# Homo sapiens PLAA – Phospholipase A-2-activating protein [Q9Y263] (entries 1 to 286 of 858)

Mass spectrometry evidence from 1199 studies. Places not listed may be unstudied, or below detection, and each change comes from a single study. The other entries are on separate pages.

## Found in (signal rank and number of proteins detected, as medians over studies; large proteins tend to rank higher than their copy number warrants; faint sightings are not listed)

- OCI-Ly1 cells	rank 290 of 7900 (1 study)
- anterior lens capsule	rank 290 of 5500 (1 study)
- osteosarcoma cells	rank 430 of 7100 (1 study)
- A549-hACE2 cells (Homo sapiens with Severe acute respiratory syndrome coronavirus 2)	rank 500 of 6700 (1 study)
- iPSC-derived neuronal cells	rank 540 of 7600 (1 study)
- MCF7 and T47D cells	rank 570 of 7400 (1 study)
- HFFF2 cells (Homo sapiens with Human betaherpesvirus 5)	rank 550 of 6800 (1 study)
- LM2 cells	rank 580 of 7400 (1 study)
- naive pluripotent stem cells	rank 440 of 4300 (1 study)
- A549-hACE2 cells	rank 560 of 6700 (1 study)
- giant cell tumor of bone cells	rank 580 of 7000 (1 study)
- GSC456 glioblastoma stem cells	rank 580 of 7000 (1 study)
- A-498 cells	rank 520 of 5300 (2 studies, 320 to 710)
- SNU-C5 cells (Homo sapiens with Escherichia coli)	rank 680 of 9100 (1 study)
- OKF6/TERT1 cells	rank 470 of 4100 (1 study)
- MEL202 R625G-DEG cells	rank 650 of 7900 (1 study)
- ovarian clear cell carcinoma cells	rank 580 of 6100 (1 study)
- iPSC-derived neural cells	rank 680 of 8300 (1 study)
- osteoblasts	rank 630 of 7100 (1 study)
- OPM-2 cells	rank 670 of 8100 (1 study)
- A549 cells (Homo sapiens with Simian adenovirus Y25 with Severe acute respiratory syndrome coronavirus 2)	rank 610 of 6400 (1 study)
- RC-K8 cells	rank 670 of 7800 (1 study)
- MDA-MB-231-LM2 cells	rank 580 of 5600 (1 study)
- cultured cancer cells	rank 710 of 8300 (1 study)
- BT-549 cells	rank 600 of 5900 (4 studies, 310 to 1400)
- LS180 cells	rank 830 of 11000 (1 study)
- tumor pericytes	rank 600 of 5600 (1 study)
- cultured breast cell line	rank 680 of 6900 (1 study)
- NALM-6 cells	rank 730 of 8100 (1 study)
- HFFF-TERT fibroblasts (Homo sapiens with Human betaherpesvirus 5)	rank 680 of 7000 (2 studies, 550 to 820)
- SNU-C5 cells	rank 740 of 8000 (1 study)
- LS1034 cells	rank 740 of 7900 (1 study)
- TIG-3 cells	rank 690 of 6700 (1 study)
- fibroblasts (Homo sapiens with Human betaherpesvirus 5)	rank 700 of 6900 (1 study)
- LP-1 cells	rank 790 of 8100 (1 study)
- embryonic stem cells	rank 760 of 7200 (5 studies, 610 to 1300)
- MRC-5 cells (Homo sapiens with Simian adenovirus Y25 with Severe acute respiratory syndrome coronavirus 2)	rank 700 of 5900 (1 study)
- endothelial cells	rank 610 of 4300 (1 study)
- UM-UC-3 cells	rank 600 of 4100 (2 studies, 360 to 830)
- MCF7-TR cells	rank 520 of 3100 (1 study)
- EGI-1 cells	rank 720 of 5800 (1 study)
- mammary epithelial and breast cancer cell lines	rank 620 of 4300 (1 study)
- 1BR3-hTERT cells	rank 820 of 7400 (1 study)
- kidney tubular epithelial cells	rank 920 of 9200 (1 study)
- A375R cells	rank 740 of 5600 (1 study)
- cancer cell lines	rank 820 of 6900 (2 studies, 410 to 1200)
- CD8+ CAR-T cells	rank 800 of 6400 (1 study)
- placenta barrier model	rank 850 of 7000 (1 study)
- soleus muscle	rank 700 of 4700 (2 studies, 560 to 840)
- T-ALL cells	rank 880 of 7500 (1 study)
- 2-cell embryo	rank 800 of 6100 (1 study)
- Ewing sarcoma cells	rank 880 of 7300 (1 study)
- pancreatic neuroendocrine neoplasm	rank 860 of 7000 (1 study)
- H9 embryonic stem cells	rank 700 of 4600 (1 study)
- Panc 10.05 cells	rank 770 of 5500 (1 study)
- pancreatic stellate cells	rank 680 of 4200 (1 study)
- NCI-H660 cells	rank 1000 of 9500 (1 study)
- oocytes	rank 460 of 1900 (1 study)
- cervical squamous cell carcinoma cells	rank 860 of 6300 (1 study)
- SCC13 cells	rank 710 of 4400 (1 study)
- iPSC-derived astrocytes (Homo sapiens with JC polyomavirus)	rank 940 of 7600 (1 study)
- MAST109 cells	rank 1000 of 8700 (1 study)
- MRC-5 cells	rank 750 of 4700 (2 studies, 710 to 800)
- lymphoblastoid cells	rank 660 of 3600 (2 studies, 480 to 840)
- Ishikawa cells	rank 910 of 6800 (1 study)
- A375 cells	rank 840 of 5800 (15 studies, middle half 600 to 970)
- meibomian gland carcinoma cells	rank 680 of 3800 (1 study)
- NCI-H1568 cells	rank 930 of 7200 (1 study)
- imBMEP-A cells	rank 660 of 3500 (1 study)
- blood platelets	rank 680 of 3700 (2 studies, 330 to 1000)
- NT2-D1 cells	rank 780 of 4800 (1 study)
- TEX cells	rank 930 of 6800 (1 study)
- embryoid bodies	rank 960 of 7200 (1 study)
- trophectoderm-like cells	rank 1000 of 8600 (1 study)
- GP2d cells	rank 890 of 6200 (1 study)
- Mast97 cells	rank 1100 of 8700 (1 study)
- germinal vesicle oocytes	rank 880 of 6000 (1 study)
- Burkitt lymphoma tumor	rank 790 of 4900 (1 study)
- ERα-CALUX cells	rank 780 of 4700 (1 study)
- glioma stem cells	rank 970 of 7000 (3 studies, 860 to 1200)
- hematopoietic stem cells	rank 690 of 3500 (1 study)
- U1 cells (Homo sapiens with Human immunodeficiency virus 1)	rank 940 of 6400 (1 study)
- A673 cells	rank 910 of 5900 (2 studies, 880 to 930)
- U2OS cells	rank 830 of 5000 (19 studies, middle half 590 to 1300)
- fibroblasts (Homo sapiens with Murine respirovirus)	rank 1000 of 7300 (1 study)
- renal proximal tubular epithelial cells (Homo sapiens with BK polyomavirus)	rank 1000 of 7500 (1 study)
- urothelial cells	rank 1000 of 7500 (1 study)
- renal proximal tubular epithelial cells	rank 1000 of 7500 (1 study)
- lentoid bodies	rank 1100 of 8700 (1 study)
- urothelial cells (Homo sapiens with BK polyomavirus)	rank 1100 of 7500 (1 study)
- KBM-7 cells	rank 1100 of 7500 (1 study)
- ML-2 cells	rank 930 of 5800 (1 study)
- NB1 cells	rank 1100 of 8300 (2 studies, 290 to 1900)
- SH-SY5Y cells	rank 1000 of 7100 (15 studies, middle half 940 to 1200)
- trophoblast stem cells	rank 890 of 5200 (2 studies, 460 to 1300)
- hippocampal graft (Homo sapiens with Mus musculus)	rank 1100 of 7600 (1 study)
- skeletal muscle myotubes	rank 720 of 3400 (2 studies, 420 to 1000)
- bladder cancer cell lines	rank 860 of 4900 (1 study)
- fibroblasts (Homo sapiens with human cytomegalovirus)	rank 1000 of 6600 (1 study)
- HFFF2 cells	rank 1000 of 6700 (1 study)
- KCNR cells	rank 1200 of 8700 (1 study)
- SKM-1 cells	rank 970 of 6000 (1 study)
- OCI-AML5 cells	rank 960 of 5900 (1 study)
- A1847 cells	rank 840 of 4400 (1 study)
- cortical organoids	rank 880 of 4900 (4 studies, 390 to 1300)
- testis	rank 800 of 3900 (2 studies, 240 to 1400)
- mesenchymal stem cells	rank 1000 of 6300 (3 studies, 630 to 1200)
- vertebra bone marrow	rank 950 of 5400 (1 study)
- LM3 cells	rank 940 of 5300 (1 study)
- synovial membrane	rank 1100 of 7000 (1 study)
- luminal progenitor cells	rank 1000 of 5800 (1 study)
- intermediate monocytes	rank 840 of 4100 (1 study)
- induced pluripotent stem cells	rank 1100 of 7000 (20 studies, middle half 900 to 1300)
- iPS cells	rank 760 of 3400 (5 studies, 730 to 2100)
- pelvis bone marrow	rank 970 of 5500 (1 study)
- SNU-423 cells	rank 1100 of 6600 (1 study)
- pleura	rank 990 of 5500 (1 study)
- prefrontal cortex	rank 1200 of 8500 (1 study)
- Ewing sarcoma xenograft tumors (Homo sapiens with Mus musculus)	rank 1000 of 5600 (1 study)
- Mono-Mac-6 cells	rank 1000 of 6000 (1 study)
- KM12L4a cells	rank 1000 of 5600 (1 study)
- BxPC-3 cells	rank 780 of 3300 (3 studies, 780 to 1200)
- MM6 cells	rank 1000 of 5900 (1 study)
- NCI-H929 cells	rank 1300 of 8500 (1 study)
- SW1990 cells	rank 1100 of 7000 (1 study)
- pericytes	rank 1100 of 6500 (1 study)
- urothelial tumor cells	rank 830 of 3700 (1 study)
- SUIT-2.028 cells	rank 580 of 1700 (1 study)
- CHP-212 cells	rank 610 of 1900 (1 study)
- SIG-M5 cells	rank 1100 of 5800 (1 study)
- DKFZ-BT40 cells	rank 1100 of 5600 (1 study)
- iPSC-derived retinal pigment epithelium	rank 1200 of 7600 (1 study)
- SK-MEL-28 cells	rank 1500 of 11000 (1 study)
- intervertebral disc	rank 530 of 1400 (1 study)
- RKO cells	rank 1100 of 5600 (8 studies, middle half 940 to 1400)
- RPE1 cells	rank 970 of 4600 (3 studies, 850 to 1400)
- U937 cells	rank 1000 of 5400 (6 studies, 350 to 1400)
- SD-1 cells	rank 1100 of 5700 (1 study)
- THP-1 cells (Homo sapiens with Semliki Forest virus)	rank 1000 of 4900 (1 study)
- A549 cells (Homo sapiens with Influenza B virus)	rank 1100 of 5300 (1 study)
- heart left ventricle	rank 1100 of 5500 (3 studies, 1000 to 1400)
- bone marrow mesenchymal stem cells	rank 1100 of 5500 (2 studies, 540 to 1600)
- dermal lymphatic endothelial cells	rank 990 of 4600 (1 study)
- blastocyst	rank 1100 of 5800 (1 study)
- HMy2.C1R cells	rank 1300 of 7700 (1 study)
- MDA-MB-468 cells	rank 1100 of 5600 (5 studies, 650 to 1600)
- kidney tubulointerstitium	rank 1200 of 6800 (1 study)
- JeKo-1 cells	rank 1100 of 5500 (1 study)
- SUM159PT cells	rank 1100 of 5600 (5 studies, 800 to 2000)
- liver sinusoidal endothelial cells	rank 1200 of 6800 (1 study)
- VCaP cells	rank 1200 of 6300 (2 studies, 850 to 1500)
- KG-1a cells	rank 1100 of 6000 (1 study)
- tumor	rank 1200 of 6200 (1 study)
- prostate tumor orthograft (Homo sapiens with Mus musculus)	rank 810 of 3000 (1 study)
- KG-1 cells	rank 1200 of 6000 (1 study)
- organotypic epidermis	rank 1200 of 6700 (1 study)
- OV81.2 cells	rank 1300 of 7200 (1 study)
- U251 cells	rank 1100 of 5400 (3 studies, 980 to 1100)
- HUVEC-CS cells	rank 1200 of 5900 (1 study)
- liver spheroids	rank 1200 of 5900 (1 study)
- cerebral organoids	rank 1200 of 6100 (7 studies, 730 to 3200)
- LNCaP cells	rank 1200 of 6000 (7 studies, 830 to 2100)
- urothelial tumoroids	rank 940 of 3800 (1 study)
- reticulocytes	rank 520 of 1200 (1 study)
- synovial fibroblasts	rank 1200 of 6000 (1 study)
- JJN-3 cells	rank 1400 of 8400 (1 study)
- PSN1 cells	rank 1400 of 8900 (1 study)
- mesangial cells	rank 1300 of 6800 (1 study)
- iPSC-derived endothelial cells	rank 1300 of 6700 (1 study)
- THP-1 macrophages (Homo sapiens with Vaccinia virus)	rank 1300 of 7200 (1 study)
- WPMY-1 cells	rank 850 of 3100 (1 study)
- BT40 cells	rank 1000 of 4600 (1 study)
- hTERT RPE-1 cells	rank 1300 of 7100 (3 studies, 630 to 1400)
- LNCaP AI cells	rank 1300 of 6700 (1 study)
- HT-1080 cells	rank 1100 of 5000 (5 studies, 770 to 1700)
- pancreatic β-like cell spheroids	rank 760 of 2400 (1 study)
- OCI-AML2 cells	rank 1100 of 5200 (2 studies, 1100 to 1200)
- GAMG cells	rank 1300 of 7000 (2 studies)
- prostate tumor xenograft	rank 610 of 1500 (1 study)
- induced neurons	rank 1200 of 5900 (5 studies, 690 to 1300)
- low-grade serous ovarian cancer cells	rank 910 of 3400 (1 study)
- CD8+ T cells	rank 850 of 2900 (1 study)
- stem cell-derived cerebral organoids	rank 1200 of 5600 (1 study)
- ME-1 cells	rank 1200 of 5800 (1 study)
- SCaBER cells	rank 1200 of 5400 (1 study)
- pluripotent stem cells	rank 1200 of 5600 (1 study)
- BJ-5ta cells	rank 1300 of 6400 (1 study)
- iPSC-derived cardiac cells	rank 1300 of 6800 (1 study)
- THP-1 cells (Homo sapiens with Mycobacterium marinum)	rank 890 of 3100 (1 study)
- DAOY cells	rank 1200 of 5900 (2 studies, 1200 to 1300)
- iPSC-derived myoblasts	rank 1200 of 5700 (1 study)
- MDA-MB-231 cells	rank 1100 of 4700 (34 studies, middle half 840 to 1500)
- OCI-AML3 cells	rank 1100 of 4300 (3 studies, 990 to 1800)
- SK-N-BE(2) cells (Homo sapiens with Human alphaherpesvirus 3)	rank 1200 of 5600 (1 study)
- HEL92.1.7 cells	rank 1200 of 5800 (1 study)
- N/TERT keratinocytes	rank 1100 of 4700 (1 study)
- A549 cells (Homo sapiens with Influenza A virus)	rank 1400 of 7100 (4 studies, 1100 to 2300)
- midbrain organoids	rank 1100 of 4400 (2 studies, 940 to 1200)
- Hs 578T cells	rank 1200 of 5600 (2 studies, 950 to 1500)
- MOLT-4 cells	rank 1200 of 5600 (2 studies, 1100 to 1300)
- HEK293T cells (Homo sapiens with Severe acute respiratory syndrome coronavirus 2)	rank 1200 of 5200 (1 study)
- MFM223 and MDA-MB-231 cells	rank 1400 of 6900 (1 study)
- MV4-11 cells	rank 1300 of 6300 (6 studies, 790 to 2400)
- MM.1S cells	rank 1200 of 5600 (8 studies, middle half 1100 to 1900)
- Hep3B2.1-7 cells	rank 1300 of 6600 (1 study)
- foreskin fibroblasts	rank 1200 of 5100 (2 studies, 1100 to 1200)
- HLE-B3 cells	rank 1100 of 4600 (1 study)
- HUVEC	rank 1300 of 6000 (7 studies, 570 to 2500)
- medulloblastoma	rank 1500 of 7700 (2 studies, 1100 to 1800)
- neural stem cells	rank 1500 of 8400 (2 studies, 1400 to 1600)
- blood	rank 970 of 3400 (1 study)
- KM12SM cells	rank 1400 of 6700 (1 study)
- pericytes (Homo sapiens with Human immunodeficiency virus 1 with Severe acute respiratory syndrome coronavirus 2)	rank 1300 of 6500 (1 study)
- pelvis	rank 1200 of 5400 (1 study)
- brain microvascular endothelial cells	rank 1200 of 4900 (5 studies, 990 to 1300)
- iPSC-derived neurons	rank 1400 of 6800 (6 studies, 840 to 1900)
- retinal pigment epithelium	rank 1400 of 7100 (1 study)
- Tig120 fibroblasts	rank 990 of 3500 (1 study)
- peripheral blood mononuclear cells	rank 1300 of 6100 (4 studies, 810 to 2200)
- HPNE cells	rank 1200 of 4900 (1 study)
- glioblastoma stem cells	rank 1000 of 3400 (1 study)
- AC16 cells	rank 1400 of 6500 (2 studies, 1000 to 1800)
- HCCLM3 cells	rank 1300 of 5800 (1 study)
- H460 cells	rank 1400 of 6500 (1 study)
- KM12 cells	rank 1300 of 5500 (2 studies, 980 to 1600)
- EOL-1 cells	rank 1300 of 5900 (1 study)
- 2102Ep cells	rank 980 of 3200 (1 study)
- pericytes (Homo sapiens with Severe acute respiratory syndrome coronavirus 2)	rank 1400 of 6500 (1 study)
- MOLM-13 cells	rank 1200 of 4800 (4 studies, 750 to 2000)
- iPSC-derived podocytes	rank 1000 of 3400 (1 study)
- PL-21 cells	rank 1300 of 5700 (1 study)
- ovarian tumor	rank 1500 of 7300 (3 studies, 1200 to 2000)
- lymphoma cell lines	rank 1700 of 9100 (1 study)
- SK-MEL-147 cells	rank 1600 of 8000 (1 study)
- MelJuSo cells	rank 1200 of 5000 (2 studies, 670 to 1800)
- OVCAR-8 cells	rank 1400 of 6000 (3 studies, 990 to 1700)
- NIH:OVCAR-3 cells	rank 1200 of 4900 (1 study)
- SGBS preadipocytes	rank 900 of 2600 (1 study)
- SW620 cells	rank 1400 of 6500 (5 studies, 1100 to 1900)
- HAP1 cells	rank 1500 of 7000 (12 studies, middle half 1100 to 2100)
- BE(2)-C cells	rank 1500 of 7400 (1 study)
- Huh7 cells	rank 1500 of 7200 (11 studies, middle half 1200 to 2000)
- glioblastoma cells	rank 1400 of 6400 (5 studies, 930 to 2400)
- T cells	rank 1100 of 4000 (5 studies, 670 to 1800)
- Huh7 cells (Homo sapiens with SARS coronavirus)	rank 1400 of 6500 (1 study)
- bone marrow reticulocytes	rank 740 of 1700 (1 study)
- ovarian carcinoma	rank 1200 of 4400 (1 study)
- HFF-1 cells (Homo sapiens with Human betaherpesvirus 5)	rank 1300 of 5100 (1 study)
- lung microvascular endothelial cells	rank 1200 of 4600 (1 study)
- A549-ACE2 cells (Homo sapiens with Severe acute respiratory syndrome coronavirus 2)	rank 1400 of 5700 (3 studies, 980 to 2100)
- KMS-34 cells	rank 1200 of 4700 (1 study)
- kidney cortex	rank 1400 of 6200 (1 study)
- CD34+ hematopoietic stem/progenitor cells	rank 1500 of 7000 (1 study)
- A549-ACE2 cells	rank 1400 of 5700 (3 studies, 1100 to 2100)
- hCMEC/D3 cells	rank 1400 of 5500 (2 studies, 1300 to 1400)
- HPAC cells	rank 1200 of 4300 (2 studies, 870 to 1500)
- WaGa cells (Homo sapiens with Merkel cell polyomavirus)	rank 1200 of 4200 (1 study)
- neural progenitor cells	rank 1500 of 6500 (4 studies, 1100 to 2000)
- A549 cells	rank 1500 of 6300 (27 studies, middle half 1100 to 1800)
- bronchial epithelial cells (Homo sapiens with Severe acute respiratory syndrome coronavirus 2)	rank 1400 of 5400 (1 study)
- Flp-In 293 cells	rank 1600 of 7700 (1 study)
- Merkel cell carcinoma xenograft tumor (Homo sapiens with Mus musculus)	rank 1900 of 11000 (1 study)
- dental pulp stem cells	rank 1200 of 4400 (1 study)
- iPSC-derived cardiomyocyte differentiation culture	rank 1200 of 4400 (1 study)
- Huh7 cells (Homo sapiens with MERS coronavirus)	rank 1500 of 6900 (1 study)
- lung adenocarcinoma cells	rank 1600 of 7100 (2 studies, 1200 to 2000)
- A2780 cells	rank 1600 of 7300 (3 studies, 1300 to 1700)
- double-positive cells	rank 1400 of 5800 (1 study)
- bronchial epithelial cells (Homo sapiens with Severe acute respiratory syndrome-related coronavirus)	rank 1400 of 5400 (1 study)
- MIA PaCa-2 cells	rank 1400 of 5600 (10 studies, middle half 1100 to 1800)
- D283 Med cells	rank 1800 of 9600 (1 study)
- kidney tubules	rank 1300 of 5000 (1 study)
- Jurkat cells	rank 1500 of 6300 (16 studies, middle half 1000 to 1700)
- HaCaT cells (Homo sapiens with Human alphaherpesvirus 1)	rank 1400 of 5800 (1 study)
- fibroblasts	rank 1400 of 5700 (6 studies, 790 to 2800)
- right atrium	rank 1400 of 5200 (2 studies, 1000 to 1700)
- U-87 MG cells	rank 1600 of 7400 (3 studies, 1300 to 1900)
- pancreatic tumor	rank 1700 of 7600 (3 studies, 1500 to 2600)
- dermal microvascular endothelial cells	rank 1600 of 6700 (2 studies, 840 to 2300)
- CHME3 cells	rank 1200 of 3800 (1 study)
- breast tumor	rank 1300 of 4600 (5 studies, 1100 to 3200)
- cholangiocytes	rank 1700 of 7500 (1 study)
- myoblasts (Homo sapiens with Zika virus)	rank 1100 of 3300 (1 study)
- UT-7 cells	rank 1500 of 5900 (1 study)
- telencephalic organoids	rank 1500 of 5900 (1 study)
- astrocytes	rank 1200 of 4000 (3 studies, 1100 to 1600)